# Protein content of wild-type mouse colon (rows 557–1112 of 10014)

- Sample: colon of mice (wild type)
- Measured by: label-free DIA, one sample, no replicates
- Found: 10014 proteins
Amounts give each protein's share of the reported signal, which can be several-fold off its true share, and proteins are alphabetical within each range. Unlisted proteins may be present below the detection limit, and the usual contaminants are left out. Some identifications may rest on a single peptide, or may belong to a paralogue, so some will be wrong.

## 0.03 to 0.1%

| gene | accession |
| --- | --- |
| Aars1 | Q8BGQ7 |
| Aco1 | P28271 |
| Acsf2 | Q8VCW8 |
| Agr2 | O88312 |
| Aldh1b1 | Q9CZS1 |
| Apex1 | P28352 |
| Aprt | P08030 |
| Atp5pb | Q9CQQ7 |
| Atxn2 | O70305 |
| Bcap31 | Q61335 |
| Bpnt1 | Q9Z0S1 |
| Bsg | P18572 |
| C1qbp | O35658 |
| Cab39 | Q06138 |
| Cdc42 | P60766 |
| Cdh17 | Q9R100 |
| Ctnnb1 | Q02248 |
| Ctnnd1 | P30999 |
| Ddx1 | Q91VR5 |
| Ehd4 | Q9EQP2 |
| Eif2s1 | Q6ZWX6 |
| Eif3k | Q9DBZ5 |
| Eif3l | Q8QZY1 |
| Erap1 | Q9EQH2 |
| Ewsr1 | Q61545 |
| Fgl2 | P12804 |
| Ganab | Q8BHN3 |
| Gatc | Q8CBY0 |
| Gbp2 | Q9Z0E6 |
| Gfpt1 | P47856 |
| Gng5 | Q80SZ7 |
| H2az1/H2az2 | P0C0S6 |
| Hnrnpa0 | Q9CX86 |
| Idi1 | P58044 |
| Impa1 | O55023 |
| Lmnb2 | P21619 |
| Lrpprc | Q6PB66 |
| Mapk3 | Q63844 |
| Mtarc2 | Q922Q1 |
| Mthfd1 | Q922D8 |
| Mtpn | P62774 |
| Muc13 | P19467 |
| Ndufa10 | Q99LC3 |
| Ndufab1 | Q9CR21 |
| Ndufs3 | Q9DCT2 |
| Npepps | Q11011 |
| Nr1i2 | O54915 |
| Nr1i3 | O35627 |
| Ostc | Q78XF5 |
| Pdha1 | P35486 |
| Pgrmc1 | O55022 |
| Pnp | P23492 |
| Ppid | Q9CR16 |
| Ppif | Q99KR7 |
| Psmd1 | Q3TXS7 |
| Psmd2 | Q8VDM4 |
| Psmd7 | P26516 |
| Psme3 | P61290 |
| Ptbp1 | P17225 |
| Rab2a | P53994 |
| Rbmxl1 | Q91VM5 |
| Rpl15 | Q9CZM2 |
| Rpl28 | P41105 |
| Rtn4 | Q99P72 |
| Sdhc | Q9CZB0 |
| Sec31a | Q3UPL0 |
| Sec61a1 | P61620 |
| Selenbp2 | Q63836 |
| Sh3bgrl | Q9JJU8 |
| Shmt2 | Q9CZN7 |
| Snrpb | P27048 |
| Sod2 | P09671 |
| Sptbn1 | Q62261 |
| Tm9sf2 | P58021 |
| Tm9sf4 | Q8BH24 |
| Tspan8 | Q8R3G9 |
| Txnrd1 | Q9JMH6 |
| Ube2k | P61087 |
| Ube2t | Q9CQ37 |
| Uqcrb | Q9D855 |
| Uqcrh | P99028 |
| Yars1 | Q91WQ3 |

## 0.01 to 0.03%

| gene | protein id |
| --- | --- |
| Abce1 | P61222 |
| Abhd14b | Q8VCR7 |
| Acaa1a | Q921H8 |
| Acaa1b | Q8VCH0 |
| Acaa2 | Q8BWT1 |
| Acacb | E9Q4Z2 |
| Acat2 | Q8CAY6 |
| Acp1 | Q9D358 |
| Actn4 | P57780 |
| Adh7 | Q64437 |
| Adsl | P54822 |
| Afg3l2 | Q8JZQ2 |
| Ahcyl1 | Q80SW1 |
| Ahsa1 | Q8BK64 |
| Ahsg | P29699 |
| Aifm1 | Q9Z0X1 |
| Akr1a1 | Q9JII6 |
| Aldh18a1 | Q9Z110 |
| Alyref | O08583 |
| Anp32b | Q9EST5 |
| Anp32e | P97822 |
| Anxa7 | Q07076 |
| Aoc3 | O70423 |
| Ap1g1 | P22892 |
| Ap2b1 | Q9DBG3 |
| Apeh | Q8R146 |
| Arf6 | P62331 |
| Arhgap1 | Q5FWK3 |
| Arl6ip5 | Q8R5J9 |
| Arpc1b | Q9WV32 |
| Arpc3 | Q9JM76 |
| Asah1 | Q9WV54 |
| Asap2 | Q7SIG6 |
| Atp1b3 | P97370 |
| Atp2a1 | Q8R429 |
| Atp2a2 | O55143 |
| Atp2a3 | Q64518 |
| Atp5mj | P56379 |
| B3gnt3 | Q5JCS9 |
| Bag6 | Q9Z1R2 |
| Bdh1 | Q80XN0 |
| Bub3 | Q9WVA3 |
| Bzw1 | Q9CQC6 |
| Bzw2 | Q91VK1 |
| Calb2 | Q08331 |
| Camk2d | Q6PHZ2 |
| Capn1 | O35350 |
| Capn2 | O08529 |
| Capns1 | O88456 |
| Capza1 | P47753 |
| Casp1 | P29452 |
| Casp3 | P70677 |
| Casp8 | O89110 |
| Cbx3 | P23198 |
| Ccdc110 | Q3V125 |
| Cd74 | P04441 |
| Cd9 | P40240 |
| Cdcp1 | Q5U462 |
| Cdh1 | P09803 |
| Cdv3 | Q4VAA2 |
| Cfl2 | P45591 |
| Chchd3 | Q9CRB9 |
| Chmp4b | Q9D8B3 |
| Cisd2 | Q9CQB5 |
| Ckap4 | Q8BMK4 |
| Ckap5 | A2AGT5 |
| Clint1 | Q99KN9 |
| Clta | O08585 |
| Cltb | Q6IRU5 |
| Cluh | Q5SW19 |
| Cndp2 | Q9D1A2 |
| Cnih4 | Q9CX13 |
| Cnpy2 | Q9QXT0 |
| Col14a1 | Q80X19 |
| Copb2 | O55029 |
| Cope | O89079 |
| Copz1 | P61924 |
| Coq4 | Q8BGB8 |
| Coro1a | O89053 |
| Coro1b | Q9WUM3 |
| Coro1c | Q9WUM4 |
| Cotl1 | Q9CQI6 |
| Cox6c | Q9CPQ1 |
| Cox7c | P17665 |
| Crmp1 | P97427 |
| Csde1 | Q91W50 |
| Cse1l | Q9ERK4 |
| Csnk2a1 | Q60737 |
| Ctsd | P18242 |
| Cuta | Q9CQ89 |
| Cyb5a | P56395 |
| Cyb5b | Q9CQX2 |
| Dad1 | P61804 |
| Dars1 | Q922B2 |
| Dbnl | Q62418 |
| Dcps | Q9DAR7 |
| Dctn2 | Q99KJ8 |
| Ddb1 | Q3U1J4 |
| Ddt | O35215 |
| Ddx6 | P54823 |
| Decr1 | Q9CQ62 |
| Dek | Q7TNV0 |
| Derl1 | Q99J56 |
| Dhx15 | O35286 |
| Dlat | Q8BMF4 |
| Dlst | Q9D2G2 |
| Dnaja1 | P63037 |
| Dnajb11 | Q99KV1 |
| Dnajc8 | Q6NZB0 |
| Dnm1l | Q8K1M6 |
| Dnm2 | P39054 |
| Dnpep | Q9Z2W0 |
| Dpp3 | Q99KK7 |
| Dtymk | P97930 |
| Dync1h1 | Q9JHU4 |
| Dynll1 | P63168 |
| Ebna1bp2 | Q9D903 |
| Efhd1 | Q9D4J1 |
| Efhd2 | Q9D8Y0 |
| Ehd3 | Q9QXY6 |
| Eif2s3y | Q9Z0N2 |
| Eif3a | P23116 |
| Eif3c | Q8R1B4 |
| Eif3d | O70194 |
| Eif3e | P60229 |
| Eif3f | Q9DCH4 |
| Eif3h | Q91WK2 |
| Eif4a2 | P10630 |
| Eif4a3 | Q91VC3 |
| Eif4b | Q8BGD9 |
| Eif4ebp1 | Q60876 |
| Eif4g2 | Q62448 |
| Eif6 | O55135 |
| Elavl1 | P70372 |
| Eloc | P83940 |
| Entpd8 | Q8K0L2 |
| Eprs1 | Q8CGC7 |
| Eral1 | Q9CZU4 |
| Erh | P84089 |
| Ero1a | Q8R180 |
| Erp29 | P57759 |
| Esyt1 | Q3U7R1 |
| Etf1 | Q8BWY3 |
| Farsb | Q9WUA2 |
| Fbln5 | Q9WVH9 |
| Fcgr1 | P26151 |
| Fermt2 | Q8CIB5 |
| Fh | P97807 |
| Fkbp3 | Q62446 |
| Flnc | Q8VHX6 |
| Frmpd1 | A2AKB4 |
| FRRS1 | Q8K385 |
| Fubp1 | Q91WJ8 |
| Fundc2 | Q9D6K8 |
| Fus | P56959 |
| Gak | Q99KY4 |
| Gale | Q8R059 |
| Galk1 | Q9R0N0 |
| Galnt7 | Q80VA0 |
| Gars1 | Q9CZD3 |
| Gart | Q64737 |
| Gatd3 | Q9D172 |
| Gbp7 | Q91Z40 |
| Gfus | P23591 |
| Glg1 | Q61543 |
| Glo1 | Q9CPU0 |
| Glod4 | Q9CPV4 |
| Glrx5 | Q80Y14 |
| Glud1 | P26443 |
| Gmppb | Q8BTZ7 |
| Gmps | Q3THK7 |
| Gna11 | P21278 |
| Gnai2 | P08752 |
| Golph3l | Q8R088 |
| Gpd2 | Q64521 |
| Grpel1 | Q99LP6 |
| Gstm1 | P10649 |
| Gstm2 | P15626 |
| Gstm5 | P48774 |
| H1-2 | P15864 |
| H2-Aa | P14434 |
| H2-K1 | P01901 |
| H2ac21 | Q64522 |
| Hadh | Q61425 |
| Hadhb | Q99JY0 |
| Hao2 | Q9NYQ2 |
| Hars1 | Q61035 |
| Hdac1 | O09106 |
| Hdlbp | Q8VDJ3 |
| Hibadh | Q99L13 |
| Hk1 | P17710 |
| Hm13 | Q9D8V0 |
| Hmgb3 | O54879 |
| Hmgcs1 | Q8JZK9 |
| Hmgcs2 | P54869 |
| Hnrnpf | Q9Z2X1 |
| Hp1bp3 | Q3TEA8 |
| Hprt1 | P00493 |
| Hsd17b11 | Q9EQ06 |
| Hsd17b12 | O70503 |
| Hspa1b/Hspa1a | P17879 |
| Hspb1 | P14602 |
| Iars1 | Q8BU30 |
| Idh2 | P54071 |
| Ifi30 | Q9ESY9 |
| Ifi35 | Q9D8C4 |
| Ilf2 | Q9CXY6 |
| Immt | Q8CAQ8 |
| Ina | P46660 |
| Isoc1 | Q91V64 |
| Itga1 | Q3V3R4 |
| Jpt1 | P97825 |
| Jup | Q02257 |
| Kcna10 | B2RQA1 |
| Kctd12 | Q6WVG3 |
| Khdrbs1 | Q60749 |
| Kif5b | Q61768 |
| Kif5c | P28738 |
| Klhl42 | Q8BFQ9 |
| Kntc1 | Q8C3Y4 |
| Kpna4 | O35343 |
| Krt7 | Q9DCV7 |
| Lamp2 | P17047 |
| Lars1 | Q8BMJ2 |
| Lasp1 | Q61792 |
| Lbr | Q3U9G9 |
| Letm1 | Q9Z2I0 |
| Lgals3bp | Q07797 |
| Lgals9 | O08573 |
| Lgr4 | A2ARI4 |
| Lrba | Q9ESE1 |
| Lsm3 | P62311 |
| Lsm8 | Q6ZWM4 |
| Lta4h | P24527 |
| Lypla1 | P97823 |
| Man2c1 | Q91W89 |
| Maoa | Q64133 |
| Mat2b | Q99LB6 |
| Matr3 | Q8K310 |
| Mbnl1 | Q9JKP5 |
| Mcam | Q8R2Y2 |
| Mcm2 | P97310 |
| Mcm6 | P97311 |
| Mcu | Q3UMR5 |
| Mdh1 | P14152 |
| Metap2 | O08663 |
| Mgst1 | Q91VS7 |
| Mogs | Q80UM7 |
| Mpc2 | Q9D023 |
| Mpst | Q99J99 |
| Mrpl12 | Q9DB15 |
| Mtatp8 | P03930 |
| Muc2 | Q80Z19 |
| Myo1c | Q9WTI7 |
| Myo6 | Q64331 |
| Nap1l4 | Q78ZA7 |
| Napa | Q9DB05 |
| Nasp | Q99MD9 |
| Ndufa11 | Q9D8B4 |
| Ndufa2 | Q9CQ75 |
| Ndufa3 | Q9CQ91 |
| Ndufa5 | Q9CPP6 |
| Ndufb10 | Q9DCS9 |
| Ndufb3 | Q9CQZ6 |
| Ndufb4 | Q9CQC7 |
| Ndufb6 | Q3UIU2 |
| Ndufb7 | Q9CR61 |
| Ndufc2 | Q9CQ54 |
| Ndufs1 | Q91VD9 |
| Ndufs2 | Q91WD5 |
| Ndufs5 | Q99LY9 |
| Ndufs6 | P52503 |
| Ndufs8 | Q8K3J1 |
| Ndufv1 | Q91YT0 |
| Nedd4 | P46935 |
| Nedd8 | P29595 |
| Nherf1 | P70441 |
| Nol12 | Q8BG17 |
| Nop58 | Q6DFW4 |
| Nqo1 | Q64669 |
| Nsun2 | Q1HFZ0 |
| Nudt21 | Q9CQF3 |
| Nutf2 | P61971 |
| Oas1a | P11928 |
| Ola1 | Q9CZ30 |
| Opa1 | P58281 |
| Ostf1 | Q62422 |
| Oxct1 | Q9D0K2 |
| Pabpn1 | Q8CCS6 |
| Pacsin2 | Q9WVE8 |
| Pafah1b2 | Q61206 |
| Pafah1b3 | Q61205 |
| Paics | Q9DCL9 |
| Palld | Q9ET54 |
| Papss1 | Q60967 |
| Parp9 | Q8CAS9 |
| Parva | Q9EPC1 |
| Pcbd1 | P61458 |
| Pcmtd2 | Q8BHD8 |
| Pdap1 | Q3UHX2 |
| Pdcd4 | Q61823 |
| Pdhb | Q9D051 |
| Pdlim1 | O70400 |
| Pepd | Q11136 |
| Pfdn6 | Q03958 |
| Pfkl | P12382 |
| Pfkp | Q9WUA3 |
| Pgam5 | Q8BX10 |
| Pgm1 | Q9D0F9 |
| Pgrmc2 | Q80UU9 |
| Pigr | O70570 |
| Pitpnb | P53811 |
| Pkp2 | Q9CQ73 |
| Plec | Q9QXS1 |
| Plpbp | Q9Z2Y8 |
| Pls1 | Q3V0K9 |
| Pmpcb | Q9CXT8 |
| Pole | Q9WVF7 |
| Ppa2 | Q91VM9 |
| Ppic | P30412 |
| Ppp1ca | P62137 |
| Ppp1r12a | Q9DBR7 |
| Ppp1r12b | Q8BG95 |
| Ppp1r1b | Q60829 |
| Ppp2cb | P62715 |
| Prep | Q9QUR6 |
| Prpf19 | Q99KP6 |
| Prpf8 | Q99PV0 |
| Prps2 | Q9CS42 |
| Psmb1 | O09061 |
| Psmb4 | P99026 |
| Psmb8 | P28063 |
| Psmb9 | P28076 |
| Psmc4 | P54775 |
| Psmc5 | P62196 |
| Psmd12 | Q9D8W5 |
| Psmd3 | P14685 |
| Psmd4 | O35226 |
| Psmd8 | Q9CX56 |
| Ptma | P26350 |
| Ptms | Q9D0J8 |
| Ptpa | P58389 |
| Pura | P42669 |
| Pycr3 | Q9DCC4 |
| Rab18 | P35293 |
| Rab5a | Q9CQD1 |
| Rab5c | P35278 |
| Rab6a | P35279 |
| Rad23b | P54728 |
| Rala | P63321 |
| Raly | Q64012 |
| Ranbp1 | P34022 |
| Rbm3 | O89086 |
| Rbm39 | Q8VH51 |
| Rcn3 | Q8BH97 |
| Reep5 | Q60870 |
| Rhoa | Q9QUI0 |
| Ric8a | Q3TIR3 |
| Rnpep | Q8VCT3 |
| Rpl11 | Q9CXW4 |
| Rpl30 | P62889 |
| Rpl37a | P61514 |
| Rps6ka3 | P18654 |
| Rras | P10833 |
| Rrm1 | P07742 |
| Rsl1d1 | Q8BVY0 |
| Rsu1 | Q01730 |
| RTRAF | Q9CQE8 |
| Ruvbl2 | Q9WTM5 |
| S100a13 | P97352 |
| S100a16 | Q9D708 |
| Sar1a | P36536 |
| Sarnp | Q9D1J3 |
| Sbds | P70122 |
| Scoc | Q78YZ6 |
| Sdha | Q8K2B3 |
| Sec11a | Q9R0P6 |
| Sec22b | O08547 |
| Sec23b | Q9D662 |
| Sec61a2 | Q9JLR1 |
| Selenop | P70274 |
| Septin2 | P42208 |
| Septin7 | O55131 |
| Septin9 | Q80UG5 |
| Serpina1d | Q00897 |
| Serpinc1 | P32261 |
| Sf3a3 | Q9D554 |
| Sf3b1 | Q99NB9 |
| Sf3b3 | Q921M3 |
| Sf3b6 | P59708 |
| Sfn | O70456 |
| Shmt1 | P50431 |
| Skp1 | Q9WTX5 |
| Slc12a2 | P55012 |
| Slc25a11 | Q9CR62 |
| Slmap | Q3URD3 |
| Smc3 | Q9CW03 |
| Smtn | Q921U8 |
| Snrnp200 | Q6P4T2 |
| Snrpa1 | P57784 |
| Snrpc | Q62241 |
| Snrpd1 | P62315 |
| Snrpe | P62305 |
| Snx2 | Q9CWK8 |
| Snx3 | O70492 |
| Snx6 | Q6P8X1 |
| Sorbs1 | Q62417 |
| Spcs2 | Q9CYN2 |
| Spcs3 | Q6ZWQ7 |
| Spr | Q64105 |
| Srp54 | P14576 |
| Srrm2 | Q8BTI8 |
| Srsf6 | Q3TWW8 |
| Ssr3 | Q9DCF9 |
| Stmn1 | P54227 |
| Strap | Q9Z1Z2 |
| Stt3b | Q3TDQ1 |
| Sumo1 | P63166 |
| Sumo2 | P61957 |
| Synm | Q70IV5 |
| Taf3 | Q5HZG4 |
| Tap1 | P21958 |
| Tapbp | Q9R233 |
| Tecr | Q9CY27 |
| Tfrc | Q62351 |
| Tgfb1i1 | Q62219 |
| Tigd2 | Q0VBL1 |
| Timm13 | P62075 |
| Timm44 | O35857 |
| Timm50 | Q9D880 |
| Tm9sf3 | Q9ET30 |
| Tma7 | Q8K003 |
| Tmed10 | Q9D1D4 |
| Tmpo | Q61033 |
| Tmx1 | Q8VBT0 |
| Tomm70 | Q9CZW5 |
| Top1 | Q04750 |
| Topbp1 | Q6ZQF0 |
| Tpd52l2 | Q9CYZ2 |
| Tppp3 | Q9CRB6 |
| Trap1 | Q9CQN1 |
| Trim28 | Q62318 |
| Tst | P52196 |
| Ttr | P07309 |
| Tuba1c | P68373 |
| Tubal3 | Q3UX10 |
| Twf1 | Q91YR1 |
| Txnl1 | Q8CDN6 |
| U2af1 | Q9D883 |
| Uap1 | Q91YN5 |
| Ubap2l | Q80X50 |
| Ube2d1 | P61080 |
| Ube2d3 | P61079 |
| Ube2m | P61082 |
| Ube2v1 | Q9CZY3 |
| Uchl1 | Q9R0P9 |
| Uchl5 | Q9WUP7 |
| Ugdh | O70475 |
| Uggt1 | Q6P5E4 |
| Ugt1a9 | Q62452 |
| Upf1 | Q9EPU0 |
| Upp1 | P52624 |
| Uqcr11 | Q9CPX8 |
| Uqcrq | Q9CQ69 |
| Uso1 | Q9Z1Z0 |
| Usp14 | Q9JMA1 |
| Usp5 | P56399 |
| Vdac3 | Q60931 |
| Vps29 | Q9QZ88 |
| Vps4b | P46467 |
| Vwa5a | Q99KC8 |
| Xpnpep1 | Q6P1B1 |
| Xpo1 | Q6P5F9 |
| Zbp1 | Q9QY24 |